**Whole-cell proteome of human fibroblasts 4 hours after Sendai virus infection versus uninfected cells**

Cultured human fibroblasts were infected with Sendai virus and compared with uninfected cells after 4 hours. Sendai virus RNA is sensed by RIG-I and MDA5, which signal through MAVS to activate IRF3 and NF-κB and induce interferon-β and inflammatory genes.

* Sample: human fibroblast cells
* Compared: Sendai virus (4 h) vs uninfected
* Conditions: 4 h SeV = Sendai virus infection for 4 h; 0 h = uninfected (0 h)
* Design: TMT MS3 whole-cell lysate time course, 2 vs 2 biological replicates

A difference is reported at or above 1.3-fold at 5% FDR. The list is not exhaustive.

Of 7331 proteins tested, 49 were higher and 12 lower in “4 h SeV” than in “0 h”.

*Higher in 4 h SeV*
* Fusion glycoprotein F0 (F) from Sendai virus  5.3-fold, 2/2 agree
* Interferon regulatory factor 1 (IRF1)  4-fold, 2/2 agree
* Dual specificity protein phosphatase 1 (DUSP1)  3.8-fold, 2/2 agree
* Interleukin-6 (IL6)  3.5-fold, 2/2 agree
* Nucleoprotein (N) from Sendai virus  3.5-fold, 2/2 agree
* Hemagglutinin-neuraminidase (HN) from Sendai virus  3.4-fold, 2/2 agree
* OTU domain-containing protein 1 (OTUD1)  3-fold, 2/2 agree
* Interferon-induced protein with tetratricopeptide repeats 2 (IFIT2)  2.9-fold, 2/2 agree
* Interferon-induced protein with tetratricopeptide repeats 3 (IFIT3)  2.7-fold, 2/2 agree
* Matrix protein (M) from Sendai virus  2.5-fold, 2/2 agree
* Phosphoprotein (P/V/C) from Sendai virus  2.3-fold, 2/2 agree
* 2'-5'-oligoadenylate synthase-like protein (OASL)  2.2-fold, 2/2 agree
* Pentraxin-related protein PTX3 (PTX3)  2-fold, 2/2 agree
* C-C motif chemokine 5 (CCL5)  1.9-fold, 2/2 agree
* Interferon beta (IFNB1)  1.9-fold, 2/2 agree
* Antiviral innate immune response effector IFIT1 (IFIT1)  1.9-fold, 2/2 agree
* Terminal nucleotidyltransferase 5A (TENT5A)  1.8-fold, 2/2 agree
* Interferon-induced helicase C domain-containing protein 1 (IFIH1)  1.7-fold, 2/2 agree
* Induced myeloid leukemia cell differentiation protein Mcl-1 (MCL1)  1.7-fold, 2/2 agree
* Tumor necrosis factor alpha-induced protein 3 (TNFAIP3)  1.6-fold, 2/2 agree
* mRNA decay activator protein ZFP36 (ZFP36)  1.6-fold, 2/2 agree
* Apolipoprotein L6 (APOL6)  1.6-fold, 2/2 agree
* Prostaglandin G/H synthase 2 (PTGS2)  1.6-fold, 2/2 agree
* Interleukin-1 receptor-associated kinase-like 2 (IRAK2)  1.6-fold, 2/2 agree
* Ectoderm-neural cortex protein 1 (ENC1)  1.6-fold, 2/2 agree
* Ran guanine nucleotide release factor (RANGRF)  1.5-fold, 2/2 agree
* Cyclin-dependent kinase 8 (CDK8)  1.5-fold, 2/2 agree
* Metallothionein-1X (MT1X)  1.5-fold, 2/2 agree
* EKC/KEOPS complex subunit TPRKB (TPRKB)  1.5-fold, 2/2 agree
* mRNA decay activator protein ZFP36L1 (ZFP36L1)  1.5-fold, 2/2 agree
* Transcription factor JunB (JUNB)  1.5-fold, 2/2 agree
* ETS translocation variant 3 (ETV3)  1.5-fold, 2/2 agree
* Leucine-rich repeat neuronal protein 3 (LRRN3)  1.5-fold, 2/2 agree
* Krueppel-like factor 4 (KLF4)  1.4-fold, 2/2 agree
* Protein EURL homolog (EURL)  1.4-fold, 2/2 agree
* Transcription factor Jun (JUN)  1.4-fold, 2/2 agree
* Plasminogen activator inhibitor 1 (SERPINE1)  1.4-fold, 2/2 agree
* WAS protein family homolog 6 (WASH6P)  1.4-fold, 2/2 agree
* Periostin (POSTN)  1.4-fold, 2/2 agree
* mRNA decay activator protein ZFP36L2 (ZFP36L2)  1.4-fold, 2/2 agree
* Nocturnin (NOCT)  1.3-fold, 2/2 agree
* CASP8 and FADD-like apoptosis regulator (CFLAR)  1.3-fold, 2/2 agree
* Ubiquitin-like protein ISG15 (ISG15)  1.3-fold, 2/2 agree
* Cell division cycle protein 20 homolog (CDC20)  1.3-fold, 2/2 agree
* Mitochondrial outer membrane protein SLC25A46 (SLC25A46)  1.3-fold, 2/2 agree
* E3 ISG15--protein ligase HERC5 (HERC5)  1.3-fold, 2/2 agree
* MRG/MORF4L-binding protein (MRGBP)  1.3-fold, 2/2 agree
* Syntaphilin (SNPH)  1.3-fold, 2/2 agree
* Interferon regulatory factor 2 (IRF2)  1.3-fold, 2/2 agree

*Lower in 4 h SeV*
* DNA-directed RNA polymerases I, II, and III subunit RPABC4 (POLR2K)  1.8-fold, 2/2 agree
* TGF-beta-activated kinase 1 and MAP3K7-binding protein 3 (TAB3)  1.7-fold, 2/2 agree
* NF-kappa-B inhibitor epsilon (NFKBIE)  1.7-fold, 2/2 agree
* NF-kappa-B inhibitor beta (NFKBIB)  1.5-fold, 2/2 agree
* Zinc finger CCHC domain-containing protein 9 (ZCCHC9)  1.5-fold, 2/2 agree
* Tight junction-associated protein 1 (TJAP1)  1.4-fold, 2/2 agree
* AN1-type zinc finger protein 5 (ZFAND5)  1.4-fold, 2/2 agree
* Semaphorin-7A (SEMA7A)  1.4-fold, 2/2 agree
* TNFAIP3-interacting protein 1 (TNIP1)  1.3-fold, 2/2 agree
* Membrane protein BRI3 (BRI3)  1.3-fold, 2/2 agree
* Thioredoxin-interacting protein (TXNIP)  1.3-fold, 2/2 agree
* CCHC-type zinc finger nucleic acid binding protein (CNBP)  1.3-fold, 2/2 agree

Besides viral proteins, early-response host proteins rise, including IRF1, DUSP1, IL6, interferon-β, CCL5 and the cyclooxygenase PTGS2 (COX-2). The NF-κB inhibitors NFKBIE and NFKBIB fall, consistent with their degradation during NF-κB activation.